Metabolite changes in whole ndufs2 knockout zebrafish larvae versus wild type at 7 days post-fertilization (HILIC, positive ion mode)

The ndufs2 gene encodes a core subunit of mitochondrial complex I (NADH:ubiquinone oxidoreductase), and loss of complex I causes Leigh syndrome in humans. A CRISPR-induced 16 bp deletion in exon 8 causes a frameshift that truncates the protein before its iron-sulfur cluster binding site. Pools of whole homozygous mutant and wild-type larvae were taken at 7 days post-fertilization and their extracts matched by protein content.

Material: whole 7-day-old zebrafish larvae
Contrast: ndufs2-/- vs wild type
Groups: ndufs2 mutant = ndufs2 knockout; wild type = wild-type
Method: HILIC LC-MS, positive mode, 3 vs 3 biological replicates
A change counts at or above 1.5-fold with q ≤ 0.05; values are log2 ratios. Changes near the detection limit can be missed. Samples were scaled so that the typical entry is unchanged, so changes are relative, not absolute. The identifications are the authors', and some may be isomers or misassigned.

Of 180 compounds compared, 44 were higher and 23 lower in “ndufs2 mutant” than in “wild type”.

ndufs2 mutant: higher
{"metabolite": "Lysine", "log2 fold change": "+3.8", "consistent replicates": "3/3", "q": "1e-05"}
{"metabolite": "3-Ureidopropionic acid", "log2 fold change": "+3.6", "consistent replicates": "3/3", "q": 0.0001}
{"metabolite": "N-Formylmethionine", "log2 fold change": "+3.3", "consistent replicates": "3/3", "q": "9e-05"}
{"metabolite": "Glyceraldehyde 3-phosphate", "log2 fold change": "+3.2", "consistent replicates": "3/3", "q": 0.0001}
{"metabolite": "Lactic acid", "log2 fold change": "+2.8", "consistent replicates": "3/3", "q": "3e-05"}
{"metabolite": "CAR 6:0;OH", "log2 fold change": "+2.8", "consistent replicates": "3/3", "q": "3e-05"}
{"metabolite": "Urocanic acid", "log2 fold change": "+2.7", "consistent replicates": "3/3", "q": 0.001}
{"metabolite": "Oxohexanoic acid", "log2 fold change": "+2.6", "consistent replicates": "3/3", "q": "6e-05"}
{"metabolite": "Argininosuccinic acid", "log2 fold change": "+2.5", "consistent replicates": "3/3", "q": 0.0001}
{"metabolite": "Allantoin", "log2 fold change": "+2.2", "consistent replicates": "3/3", "q": "6e-05"}
{"metabolite": "N-Acetylmethionine", "log2 fold change": "+2.1", "consistent replicates": "3/3", "q": 0.001}
{"metabolite": "Aminoadipic acid", "log2 fold change": "+1.9", "consistent replicates": "3/3", "q": 0.0007}
{"metabolite": "Cysteinesulfinic acid", "log2 fold change": "+1.9", "consistent replicates": "3/3", "q": 0.002}
{"metabolite": "CAR 2:0", "log2 fold change": "+1.9", "consistent replicates": "3/3", "q": "7e-05"}
{"metabolite": "Tryptophan", "log2 fold change": "+1.8", "consistent replicates": "3/3", "q": 0.002}
{"metabolite": "CAR 14:1;OH", "log2 fold change": "+1.8", "consistent replicates": "3/3", "q": 0.0008}
{"metabolite": "N-alpha-Acetyllysine", "log2 fold change": "+1.7", "consistent replicates": "3/3", "q": 0.01}
{"metabolite": "N-Acetylalanine", "log2 fold change": "+1.5", "consistent replicates": "3/3", "q": 0.001}
{"metabolite": "Tyrosine", "log2 fold change": "+1.3", "consistent replicates": "3/3", "q": 0.002}
{"metabolite": "CAR 16:1", "log2 fold change": "+1.3", "consistent replicates": "3/3", "q": 0.003}
{"metabolite": "AMP", "log2 fold change": "+1.3", "consistent replicates": "3/3", "q": 0.005}
{"metabolite": "N-Acetylputrescine", "log2 fold change": "+1.2", "consistent replicates": "3/3", "q": 0.02}
{"metabolite": "Thioproline", "log2 fold change": "+1.2", "consistent replicates": "3/3", "q": 0.03}
{"metabolite": "CAR 14:2;OH", "log2 fold change": "+1.2", "consistent replicates": "3/3", "q": 0.003}
{"metabolite": "Alanine", "log2 fold change": "+1.1", "consistent replicates": "3/3", "q": 0.002}
{"metabolite": "Malic acid", "log2 fold change": "+1.0", "consistent replicates": "3/3", "q": 0.0007}
{"metabolite": "CAR 12:0", "log2 fold change": "+1.0", "consistent replicates": "3/3", "q": 0.006}
{"metabolite": "CAR 18:0", "log2 fold change": "+1.0", "consistent replicates": "3/3", "q": 0.002}
{"metabolite": "CAR 17:0", "log2 fold change": "+1.0", "consistent replicates": "3/3", "q": 0.005}
{"metabolite": "CAR 20:0", "log2 fold change": "+1.0", "consistent replicates": "3/3", "q": 0.02}
{"metabolite": "CAR 14:0", "log2 fold change": "+0.9", "consistent replicates": "3/3", "q": 0.02}
{"metabolite": "Acetyl-CoA", "log2 fold change": "+0.9", "consistent replicates": "3/3", "q": 0.01}
{"metabolite": "PC 34:2", "log2 fold change": "+0.9", "consistent replicates": "3/3", "q": 0.003}
{"metabolite": "4-Hydroxyproline", "log2 fold change": "+0.9", "consistent replicates": "3/3", "q": 0.009}
{"metabolite": "CAR 18:1", "log2 fold change": "+0.8", "consistent replicates": "3/3", "q": 0.03}
{"metabolite": "Citric acid or Isocitric acid", "log2 fold change": "+0.7", "consistent replicates": "3/3", "q": 0.005}
{"metabolite": "PE 38:5", "log2 fold change": "+0.6", "consistent replicates": "3/3", "q": 0.03}

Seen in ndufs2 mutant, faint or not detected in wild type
{"metabolite": "CAR 16:0;OH", "replicates detected": "3/3"}
{"metabolite": "CAR 14:0;OH", "replicates detected": "3/3"}
{"metabolite": "CAR 16:1;OH", "replicates detected": "3/3"}
{"metabolite": "CAR 16:2;OH", "replicates detected": "3/3"}
{"metabolite": "Dihydroorotic acid", "replicates detected": "3/3"}
{"metabolite": "3-Methylcrotonyl-CoA", "replicates detected": "3/3"}
{"metabolite": "SAICAR", "replicates detected": "3/3"}

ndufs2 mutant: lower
{"compound": "Glutarylcarnitine", "log2 fold change": -6.7, "consistent replicates": "3/3", "q": "3e-05"}
{"compound": "Ser-Arg", "log2 fold change": -4.2, "consistent replicates": "3/3", "q": "3e-05"}
{"compound": "LPC 18:0", "log2 fold change": -3.6, "consistent replicates": "3/3", "q": "4e-05"}
{"compound": "Arginyl-alanine", "log2 fold change": -3.6, "consistent replicates": "3/3", "q": "4e-05"}
{"compound": "LPC 16:0", "log2 fold change": -3.3, "consistent replicates": "3/3", "q": 0.001}
{"compound": "LPC 17:0", "log2 fold change": -3.2, "consistent replicates": "3/3", "q": 0.0002}
{"compound": "Ala-Leu", "log2 fold change": -2.8, "consistent replicates": "3/3", "q": 0.0003}
{"compound": "LPC 18:1", "log2 fold change": -2.6, "consistent replicates": "3/3", "q": 0.001}
{"compound": "Acetylcholine", "log2 fold change": -2.6, "consistent replicates": "3/3", "q": 0.0008}
{"compound": "4-Pyridoxic acid", "log2 fold change": -2.5, "consistent replicates": "3/3", "q": 0.005}
{"compound": "4alpha-Hydroxyformyl-4beta-methyl-5alpha-cholest-8-en-3beta-ol", "log2 fold change": -2.3, "consistent replicates": "3/3", "q": 0.03}
{"compound": "LPC 18:2", "log2 fold change": -2.2, "consistent replicates": "3/3", "q": 0.006}
{"compound": "Normetanephrine", "log2 fold change": -2.2, "consistent replicates": "3/3", "q": 0.002}
{"compound": "Thr-Arg", "log2 fold change": -2.1, "consistent replicates": "3/3", "q": 0.002}
{"compound": "Phosphodimethylethanolamine", "log2 fold change": -2.0, "consistent replicates": "3/3", "q": "4e-05"}
{"compound": "CDP-choline", "log2 fold change": -1.8, "consistent replicates": "3/3", "q": 0.0004}
{"compound": "Pentose", "log2 fold change": -1.7, "consistent replicates": "3/3", "q": 0.0003}
{"compound": "N-Acetylneuraminic acid", "log2 fold change": -1.5, "consistent replicates": "3/3", "q": 0.0003}
{"compound": "Gly-Leu", "log2 fold change": -1.3, "consistent replicates": "3/3", "q": 0.003}
{"compound": "Aspartic acid", "log2 fold change": -1.3, "consistent replicates": "3/3", "q": 0.002}
{"compound": "Citramalic acid", "log2 fold change": -1.1, "consistent replicates": "3/3", "q": 0.004}
{"compound": "Carnitine", "log2 fold change": -1.1, "consistent replicates": "3/3", "q": 0.005}
{"compound": "Tyr-Arg", "log2 fold change": -1.1, "consistent replicates": "2/2", "q": 0.04}

Lactic acid rises about 7-fold and acetylcarnitine (CAR 2:0) about 4-fold, while several hydroxylated long-chain acylcarnitines are detected only in mutants, a pattern that fits blocked NADH oxidation and impaired fatty acid oxidation. Lysophosphatidylcholines (LPC 16:0, 17:0, 18:0, 18:1, 18:2) fall roughly 5- to 12-fold. Mutant larvae are smaller, retain yolk and have small intestines, so part of the difference may reflect altered growth, feeding and yolk content rather than complex I loss alone.